Homo sapiens GSK3A Glycogen synthase kinase-3 alpha (entries 1 to 295 of 590)

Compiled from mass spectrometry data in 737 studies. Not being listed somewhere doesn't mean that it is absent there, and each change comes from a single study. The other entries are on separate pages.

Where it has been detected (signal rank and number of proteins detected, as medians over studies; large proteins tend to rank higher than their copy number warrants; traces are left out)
- premotor cortex: #580 of 3700 (1 study)
- bone marrow mesenchymal progenitor cells: #660 of 3500 (1 study)
- HCCLM3 cells: #1100 of 5800 (1 study)
- temporal cortex: #1000 of 4800 (2 studies, 930 to 1100)
- LGG275 astrocytoma cells: #1100 of 5300 (1 study)
- perirhinal cortex: #1100 of 4900 (1 study)
- Flp-In T-REx 293 cells: #1500 of 8300 (1 study)
- entorhinal cortex: #1100 of 4800 (1 study)
- IMR-90 cells: #1400 of 7500 (1 study)
- CA1 region of hippocampus: #1200 of 5300 (1 study)
- dentate gyrus: #1200 of 4900 (1 study)
- cortical plate: #860 of 2600 (1 study)
- substantia nigra: #1200 of 4800 (3 studies, 1000 to 1300)
- temporal lobe: #1100 of 3800 (1 study)
- OV81.2 cells: #1500 of 7200 (1 study)
- Hs 578T cells: #1300 of 5500 (1 study)
- hippocampus: #1100 of 4200 (3 studies, 1100 to 1300)
- cerebral cortex: #1300 of 5500 (5 studies, 990 to 2700)
- A549 cells (Homo sapiens with Simian adenovirus Y25 with Severe acute respiratory syndrome coronavirus 2): #1400 of 6400 (1 study)
- cortical organoids: #1300 of 4900 (4 studies, 1000 to 1500)
- frontal cortex: #1100 of 3900 (4 studies, 1000 to 1900)
- BT-549 cells: #1500 of 7000 (3 studies, 1500 to 1700)
- iPSC-derived midbrain progenitor cells: #1500 of 6700 (1 study)
- parietal cortex: #1200 of 3700 (1 study)
- dorsolateral prefrontal cortex: #1000 of 2800 (1 study)
- THP-1 macrophages (Homo sapiens with Vaccinia virus): #1700 of 7200 (1 study)
- neurons: #1500 of 5800 (1 study)
- Flp-In 293 cells: #1700 of 7700 (1 study)
- double-positive cells: #1500 of 5800 (1 study)
- middle temporal gyrus: #1200 of 3200 (1 study)
- HEK293 Flp-In cells: #1900 of 8400 (1 study)
- iPSC-derived neurons: #1700 of 6600 (5 studies, 1100 to 2600)
- sensorimotor cortex: #1200 of 3200 (1 study)
- brain: #1500 of 4700 (5 studies, 730 to 3900)
- sperm: #1400 of 4500 (6 studies, 800 to 3300)
- telencephalic organoids: #1600 of 5900 (1 study)
- Merkel cell carcinoma xenograft tumor (Homo sapiens with Mus musculus): #2300 of 11000 (1 study)
- occipital cortex: #1300 of 3800 (1 study)
- iPSC-derived dopaminergic neurons: #2100 of 8800 (1 study)
- A549 cells (Homo sapiens with Influenza B virus): #1600 of 5300 (1 study)
- iPSC-derived cortical neurons: #1600 of 5500 (2 studies, 1100 to 2200)
- HFFF-TERT fibroblasts (Homo sapiens with Human betaherpesvirus 5): #1900 of 7000 (2 studies, 1700 to 2000)
- COR-L24 cells: #2100 of 8500 (1 study)
- 2-cell embryo: #1700 of 6100 (1 study)
- white matter: #1400 of 3600 (3 studies, 740 to 2100)
- fibroblasts (Homo sapiens with human cytomegalovirus): #1800 of 6600 (1 study)
- semen: #960 of 1800 (1 study)
- QBI-293 cells: #1900 of 7000 (1 study)
- BLM cells: #2000 of 7700 (1 study)
- SK-MEL-147 cells: #2100 of 8000 (1 study)
- cerebral organoids: #2000 of 6800 (5 studies, 1800 to 2200)
- induced neurons: #1800 of 5900 (5 studies, 1300 to 2600)
- HEK293T cells (Homo sapiens with Severe acute respiratory syndrome coronavirus 2): #1700 of 5200 (1 study)
- A549-hACE2 cells (Homo sapiens with Severe acute respiratory syndrome coronavirus 2): #2000 of 6700 (1 study)
- HFFF2 cells (Homo sapiens with Human betaherpesvirus 5): #2000 of 6800 (1 study)
- A549-hACE2 cells: #2000 of 6700 (1 study)
- NCI-H660 cells: #2400 of 9500 (1 study)
- prefrontal cortex: #990 of 1600 (3 studies, 980 to 1000)
- glioma stem cells: #2100 of 7000 (3 studies, 2000 to 4600)
- NBL-S cells: #1500 of 3900 (1 study)
- kidney tubulointerstitium: #2000 of 6800 (1 study)
- MOLM-13 cells: #2000 of 6600 (2 studies, 1600 to 2400)
- midbrain organoids: #1600 of 4400 (2 studies, 960 to 2300)
- cerebellum: #1500 of 3700 (5 studies, 1300 to 1600)
- jejunal enterocytes: #2000 of 6200 (1 study)
- amygdala: #1000 of 1700 (1 study)
- tumor: #2000 of 6200 (1 study)
- RCC4 cells: #2000 of 6300 (1 study)
- iPSC-derived midbrain dopaminergic neurons: #2100 of 6800 (2 studies, 1800 to 2500)
- brainstem: #1600 of 4000 (1 study)
- low-grade serous ovarian cancer cells: #1500 of 3400 (1 study)
- T-REx-293 cells: #2200 of 7100 (2 studies, 1600 to 2900)
- urothelial cells: #2300 of 7500 (1 study)
- blood platelets: #1500 of 3200 (3 studies, 1300 to 1900)
- macrophages: #1700 of 3900 (1 study)
- A549 cells (Homo sapiens with Influenza A virus): #2300 of 7100 (4 studies, 1700 to 3500)
- medulloblastoma tumor: #2500 of 8300 (1 study)
- A549 cells: #2200 of 6400 (25 studies, middle half 1900 to 2400)
- HL-60 cells: #2000 of 5400 (3 studies, 1700 to 3800)
- medulloblastoma: #2400 of 7700 (2 studies)
- AGS cells: #2000 of 5300 (3 studies, 1400 to 2200)
- MV4-11 cells: #2300 of 7000 (4 studies, 2000 to 3200)
- HFFF2 cells: #2300 of 6700 (1 study)
- U251 cells: #2300 of 6600 (2 studies, 1400 to 3100)
- pluripotent stem cell-derived neurons: #1800 of 4100 (1 study)
- SW480 cells: #2400 of 7400 (6 studies, 2200 to 4600)
- urothelial cells (Homo sapiens with BK polyomavirus): #2400 of 7500 (1 study)
- A2780 cells: #2400 of 7300 (3 studies, 2100 to 2400)
- SW480 and SW620 cells: #1700 of 3700 (1 study)
- HEK293 cells: #2200 of 6000 (41 studies, middle half 1800 to 2800)
- jejunal mucosa: #2300 of 6400 (1 study)
- iPSC-derived microglia: #2300 of 6700 (2 studies, 1400 to 3300)
- HEK293T cells: #2100 of 5600 (36 studies, middle half 1800 to 2900)
- hTERT RPE-1 cells: #2400 of 7100 (3 studies, 2200 to 4200)
- germinal vesicle oocytes: #2200 of 6000 (1 study)
- T47D cells: #2200 of 5700 (4 studies, 1600 to 3500)
- JeKo-1 cells: #2200 of 5500 (1 study)
- PeTa cells: #1800 of 3700 (1 study)
- dental pulp stem cells: #1900 of 4400 (1 study)
- mammary xenograft tumor (Homo sapiens with Mus musculus): #2700 of 8100 (1 study)
- A549-ACE2 cells (Homo sapiens with Severe acute respiratory syndrome-related coronavirus): #2200 of 5700 (1 study)
- WaGa cells (Homo sapiens with Merkel cell polyomavirus): #1900 of 4200 (1 study)
- KM12 cells: #2500 of 6700 (1 study)
- pancreatic neuroendocrine neoplasm: #2500 of 7000 (1 study)
- melanoma cells: #2600 of 7400 (1 study)
- cardiac organoids: #2400 of 6600 (1 study)
- olfactory bulb: #1700 of 3000 (2 studies, 1600 to 1700)
- TT cells: #2700 of 8100 (1 study)
- A549 cells (Homo sapiens with Severe acute respiratory syndrome coronavirus 2): #1900 of 4100 (4 studies, 1400 to 2600)
- iPS cells: #2500 of 6700 (2 studies, 2000 to 2900)
- differentiated neurons: #1700 of 3200 (1 study)
- colorectal cancer organoids: #2400 of 6300 (2 studies, 1500 to 3300)
- MNT-1 cells: #2300 of 5800 (2 studies, 1900 to 2700)
- HUVEC-CS cells: #2400 of 5900 (1 study)
- MFM223 and MDA-MB-231 cells: #2600 of 6900 (1 study)
- KURAMOCHI cells: #2200 of 5100 (1 study)
- iPSC-derived neuronal cells: #2700 of 7600 (1 study)
- trophectoderm-like cells: #2900 of 8600 (1 study)
- pancreatic islets: #2600 of 6900 (1 study)
- thoracic aorta: #2600 of 6800 (1 study)
- iPSC-derived neural cells: #2800 of 8300 (1 study)
- GP2d cells: #2500 of 6200 (1 study)
- Calu-3 cells (Homo sapiens with Severe acute respiratory syndrome coronavirus 2): #2700 of 7400 (4 studies, 2000 to 3600)
- DLD-1 cells: #2800 of 7800 (4 studies, 1700 to 4000)
- LUHMES cells: #2200 of 4700 (2 studies, 1500 to 2900)
- OE19 cells: #1800 of 3200 (1 study)
- A549-ACE2 cells: #2400 of 5700 (3 studies, 2100 to 3600)
- BT-474 cells: #2400 of 5800 (4 studies, 1200 to 2900)
- JHOC-5 cells: #2700 of 6900 (2 studies, 2500 to 2800)
- SH-SY5Y cells: #2800 of 7500 (12 studies, middle half 2200 to 4100)
- RKO cells: #2500 of 5900 (5 studies, 2100 to 3800)
- cortical neurons: #1500 of 2200 (1 study)
- skin organoid epidermis: #2700 of 7100 (1 study)
- Jurkat cells: #2800 of 7500 (9 studies, middle half 2400 to 3300)
- neuroepithelial stem cells: #1800 of 3200 (1 study)
- skeletal muscle: #2200 of 4700 (3 studies, 820 to 2300)
- HLE-B3 cells: #2200 of 4600 (1 study)
- NCH82 cells: #1700 of 2600 (1 study)
- renal proximal tubular epithelial cells (Homo sapiens with BK polyomavirus): #2800 of 7500 (1 study)
- high-grade glioma: #2200 of 4600 (1 study)
- OECM-1 cells: #2700 of 6700 (1 study)
- BJ-5ta cells: #2600 of 6400 (1 study)
- mature monocyte-derived dendritic cells (Homo sapiens with human herpesvirus 1): #2000 of 3800 (1 study)
- renal proximal tubular epithelial cells: #2800 of 7500 (1 study)
- Caco-2 cells: #2700 of 6800 (3 studies, 2500 to 3300)
- LP-1 cells: #3000 of 8100 (1 study)
- OPM-2 cells: #3000 of 8100 (1 study)
- myocardium: #2500 of 6000 (1 study)
- platelets: #2000 of 3800 (2 studies, 2000 to 2100)
- mammary epithelial and breast cancer cell lines: #2200 of 4300 (1 study)
- frontal lobe: #1800 of 3000 (1 study)
- HPNE cells: #2300 of 4900 (1 study)
- LS180 cells: #3400 of 11000 (1 study)
- CHLA-266 cells: #1700 of 2700 (1 study)
- enteroids: #2600 of 6300 (1 study)
- LS174T cells: #2600 of 6000 (1 study)
- H9 embryonic stem cells: #2200 of 4600 (1 study)
- A549-ACE2 cells (Homo sapiens with Severe acute respiratory syndrome coronavirus 2): #2500 of 5700 (3 studies, 2400 to 3400)
- kidney: #2700 of 6400 (1 study)
- breast tumor: #2800 of 6700 (1 study)
- lentoid bodies: #3100 of 8700 (1 study)
- medulla oblongata: #1800 of 2900 (1 study)
- A673 cells: #2600 of 5900 (2 studies, 1900 to 3300)
- jejunal enteroids: #2800 of 6700 (1 study)
- K562 cells: #2600 of 6100 (21 studies, middle half 2100 to 2900)
- ventricular zone: #1700 of 2600 (1 study)
- NB1 cells: #3100 of 8300 (2 studies, 3000 to 3200)
- iPSC-derived endothelial cells: #2800 of 6700 (1 study)
- LS1034 cells: #3000 of 7900 (1 study)
- CD8+ CAR-T cells: #2700 of 6400 (1 study)
- MCF-7 cells: #2700 of 6400 (19 studies, middle half 2400 to 3300)
- bladder cancer cell lines: #2400 of 4900 (1 study)
- urothelial tumoroids: #2100 of 3800 (1 study)
- stem cell-derived cerebral organoids: #2600 of 5600 (1 study)
- bronchoalveolar lavage fluid: #2300 of 4600 (1 study)
- hematopoietic stem cells: #2000 of 3500 (1 study)
- SK-OV-3 cells: #2400 of 4900 (1 study)
- EA.hy926 cells: #3100 of 7900 (2 studies, 2900 to 3300)
- CD4+ CAR-T cells: #2500 of 5100 (1 study)
- femoral artery: #2100 of 3600 (1 study)
- urothelial tumor cells: #2100 of 3700 (1 study)
- SK-MEL-28 cells: #3600 of 11000 (1 study)
- NCI-H23 cells: #2700 of 6100 (2 studies, 2100 to 3400)
- LX-2 cells: #3000 of 7300 (2 studies, 2800 to 3200)
- blastocyst: #2700 of 5800 (1 study)
- left ventricle: #2800 of 6200 (3 studies, 2600 to 3000)
- T-ALL cells: #3100 of 7500 (1 study)
- HFFF-TERT fibroblasts: #3000 of 6900 (2 studies, 2900 to 3000)
- peripheral blood mononuclear cells: #2800 of 6100 (4 studies, 2400 to 3200)
- U937 cells: #2900 of 6400 (3 studies, 2800 to 4100)
- intestinal organoid monolayers (Homo sapiens with microbial community): #2800 of 6300 (1 study)
- 1321N1 cells: #3700 of 11000 (1 study)
- THP-1 cells: #2800 of 6000 (9 studies, middle half 2100 to 3300)
- skin fibroblasts: #2600 of 5100 (4 studies, 2100 to 5100)
- HT-29 cells: #3300 of 8300 (4 studies, 2500 to 3800)
- CD34+ hematopoietic stem/progenitor cells: #3000 of 7000 (1 study)
- VCaP cells: #2800 of 6300 (2 studies, 2700 to 3000)
- MDA-MB-231 cells: #2700 of 5700 (20 studies, middle half 2300 to 3100)
- motor cortex: #2000 of 3000 (1 study)
- lymphoma cell lines: #3400 of 9100 (1 study)
- heart: #2300 of 4200 (1 study)
- OVCAR-3 cells: #3400 of 8700 (2 studies, 3100 to 3700)
- neutrophils: #2100 of 3200 (3 studies, 1900 to 2600)
- CaOV3 cells: #2600 of 5000 (1 study)
- low-density neutrophils: #2100 of 3200 (1 study)
- microglia: #3100 of 7200 (1 study)
- HFFF-TERT fibroblasts (Homo sapiens with Vaccinia virus): #3000 of 6900 (2 studies, 2900 to 3100)
- prostate cancer cells: #3600 of 9600 (1 study)
- differentiated neural progenitor cells: #2800 of 5900 (1 study)
- T cells: #2500 of 4800 (4 studies, 2100 to 3200)
- MOLT-4 cells: #2700 of 5600 (2 studies, 2600 to 2900)
- MIA PaCa-2 cells: #2800 of 5700 (8 studies, middle half 2200 to 3100)
- HCT116 cells: #2800 of 6000 (24 studies, middle half 2600 to 3200)
- Patu-T cells: #1900 of 2800 (1 study)
- SNU-C5 cells (Homo sapiens with Escherichia coli): #3500 of 9100 (1 study)
- lung microvascular endothelial cells: #2500 of 4600 (1 study)
- HUVEC: #3200 of 7500 (4 studies, 2900 to 3700)
- THP-1 macrophages: #2700 of 5500 (7 studies, 1400 to 3600)
- brain microvascular endothelial cells: #2600 of 4900 (5 studies, 1900 to 3000)
- induced pluripotent stem cells: #3300 of 7800 (13 studies, middle half 2700 to 4000)
- DKFZ-BT66 cells: #2800 of 5700 (1 study)
- SCC13 cells: #2400 of 4400 (1 study)
- A549 cells (Homo sapiens with Human adenovirus C serotype 5): #2800 of 5600 (1 study)
- SNU-423 cells: #3000 of 6600 (1 study)
- HAP1 cells: #3100 of 7100 (10 studies, middle half 2900 to 3300)
- neural progenitor cells: #3200 of 7300 (3 studies, 2000 to 4700)
- cardiac endothelial cells: #3400 of 8400 (1 study)
- MRC-5 cells: #2900 of 5900 (1 study)
- SNU-C5 cells: #3300 of 8000 (1 study)
- memory T cells: #2800 of 5500 (1 study)
- AC16 cells: #3000 of 6500 (2 studies, 2800 to 3200)
- meibomian gland carcinoma cells: #2300 of 3800 (1 study)
- SUM159PT cells: #2800 of 5600 (5 studies, 2300 to 3700)
- exocrine pancreas: #3100 of 6700 (1 study)
- LPS141 cells: #3000 of 6600 (1 study)
- DU145 cells: #3000 of 6200 (2 studies, 2500 to 3400)
- SK-N-SH cells (Homo sapiens with Severe acute respiratory syndrome coronavirus 2): #2600 of 4600 (1 study)
- ovarian carcinoma: #2500 of 4400 (1 study)
- IGROV1 cells: #2700 of 5200 (1 study)
- placenta barrier model: #3200 of 7000 (1 study)
- KMS-34 cells: #2600 of 4700 (1 study)
- OCI-AML3 cells: #2500 of 4300 (1 study)
- embryonic stem cells: #3200 of 7200 (5 studies, 2800 to 5000)
- MRC-5 cells (Homo sapiens with Simian adenovirus Y25 with Severe acute respiratory syndrome coronavirus 2): #2900 of 5900 (1 study)
- monocyte-derived mature dendritic cells (Homo sapiens with Human alphaherpesvirus 1): #2400 of 3900 (1 study)
- NCI-H1650 cells: #2200 of 3300 (1 study)
- pluripotent stem cells: #2900 of 5600 (1 study)
- soleus muscle: #2300 of 3600 (1 study)
- Hep3B2.1-7 cells: #3100 of 6600 (1 study)
- OVSAHO cells: #2700 of 5000 (1 study)
- dermal lymphatic endothelial cells: #2600 of 4600 (1 study)
- CD4+CCR6+ T cells: #2700 of 5000 (1 study)
- 1BR3-hTERT cells: #3300 of 7400 (1 study)
- cultured breast cell line: #3200 of 6900 (1 study)
- 293T cells (Homo sapiens with Severe acute respiratory syndrome coronavirus 2): #3300 of 7600 (1 study)
- intestinal epithelial cell monolayers: #2800 of 5500 (1 study)
- D283 Med cells: #3700 of 9600 (1 study)
- N/TERT keratinocytes: #2600 of 4700 (1 study)
- blood neutrophils: #2500 of 4300 (4 studies, 2300 to 2800)
- SaOS-2 cells: #3200 of 7000 (1 study)
- mesenchymal stem cells: #3300 of 7500 (1 study)
- H1299 cells: #3300 of 7500 (2 studies, 3000 to 3700)
- iPSC-derived cardiomyocyte differentiation culture: #2500 of 4400 (1 study)
- HMy2.C1R cells: #3400 of 7700 (1 study)
- 293T cells: #3300 of 7600 (1 study)
- cultured cancer cells: #3500 of 8300 (1 study)
- HPAC cells: #3000 of 6100 (1 study)
- QH cells: #2300 of 3500 (1 study)
- organotypic epidermis: #3200 of 6700 (1 study)
- BE(2)-C cells: #2900 of 5400 (2 studies, 1600 to 4100)
- Ewing sarcoma cells: #3300 of 7300 (1 study)
- OV231 cells: #3300 of 7200 (1 study)
- MAST109 cells: #3600 of 8700 (1 study)
- blood outgrowth endothelial cells: #3500 of 8300 (1 study)
- SK-MEL-239 cells: #2700 of 4700 (1 study)
- Ramos cells: #2600 of 4500 (3 studies, 2500 to 3500)
- right atrial appendage: #2400 of 3900 (1 study)
- NT2-D1 cells: #2800 of 5000 (1 study)
- granulosa cells: #2900 of 5700 (1 study)
- LM3 cells: #2800 of 5300 (1 study)
- U-87 MG cells: #3400 of 7400 (3 studies, 1100 to 3900)
- kidney organoids: #2300 of 3500 (1 study)
- SK-MEL-2 cells: #3200 of 6600 (1 study)
- PEO1 cells: #3100 of 6300 (1 study)
- U1 cells (Homo sapiens with Human immunodeficiency virus 1): #3200 of 6400 (1 study)
- heart left ventricle: #3300 of 6800 (2 studies, 2900 to 3600)
- SK-N-BE(2)-C cells: #2700 of 4700 (1 study)
- naive T cells: #2900 of 5400 (1 study)
- LNCaP cells: #3200 of 6600 (3 studies, 3000 to 4600)
- NALM-6 cells: #3600 of 8100 (1 study)
- monocyte-derived mature dendritic cells (Homo sapiens with Human alphaherpesvirus 2): #2500 of 3900 (1 study)
- skeletal muscle myotubes: #2400 of 3600 (1 study)
- rectal cancer: #2500 of 4000 (1 study)
- stratum corneum: #2400 of 3500 (1 study)
- aortic endothelial cells: #3700 of 8600 (1 study)